MARVEL domain-containing protein (sph-1) in Caenorhabditis elegans

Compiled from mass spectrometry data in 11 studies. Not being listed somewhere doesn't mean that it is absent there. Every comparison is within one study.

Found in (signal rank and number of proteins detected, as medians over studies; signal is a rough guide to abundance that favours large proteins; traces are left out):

  dauer larva — rank 1200 of 3100 (1 study)
  whole body — rank 2000 of 5100 (4 studies, 1700 to 3000)
  intestine — rank 1500 of 2100 (1 study)
  whole organism — rank 2500 of 4800 (2 studies, 2200 to 2800)
  larva — rank 2200 of 3300 (1 study)
  whole animal — rank 3000 of 5500 (2 studies, 2500 to 3400)

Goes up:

  GCN1 mutant vs wild type, young — polysome fraction of Caenorhabditis elegans — quantified only in GCN1 young (n=3)
  day 6 vs day 0, wild type — insoluble protein aggregates from Caenorhabditis elegans — 2.3x (n=3)
  adult day 12 vs adult day 2, both control RNAi — whole adult Caenorhabditis elegans worms fed E. coli HT115 — 2.2x (n=5)

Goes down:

  L3 larvae (exiting dauer) vs dauer larvae — whole daf-2(e1370) mutant Caenorhabditis elegans larvae — 5x (n=3)
  day 5 vs day 1 of adulthood, wild type — whole adult C. elegans worms — 3.9x (n=4)
  day 15 vs day 1 of adulthood, wild type — whole adult C. elegans worms — 1.6x (n=4)

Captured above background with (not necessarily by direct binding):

  GCN-1 pull-down vs N2 control — GFP-Trap pull-downs from Caenorhabditis elegans — quantified only in GCN-1 IP (n=3)

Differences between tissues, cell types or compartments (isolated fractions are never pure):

  gonad vs intestine, single-worm tissue — Caenorhabditis elegans — quantified only in intestine, 1 worm (n=6)
  gonad vs intestine, tissue pooled from five worms — Caenorhabditis elegans — quantified only in intestine, 5 worms (n=4)